**VPS26, retromer complex component B (VPS26B) in Macaca fascicularis**

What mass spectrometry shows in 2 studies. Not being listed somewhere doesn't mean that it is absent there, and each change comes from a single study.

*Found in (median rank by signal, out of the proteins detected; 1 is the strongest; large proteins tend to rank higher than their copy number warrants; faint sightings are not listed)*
* cerebral cortex | rank 760 of 5300 (1 study)
* spinal cord | rank 1200 of 5200 (1 study)

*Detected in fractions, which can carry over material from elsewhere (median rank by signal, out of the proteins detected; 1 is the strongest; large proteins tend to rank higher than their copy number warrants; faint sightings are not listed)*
* cerebral cortex, synaptosomes | rank 760 of 7900 (1 study)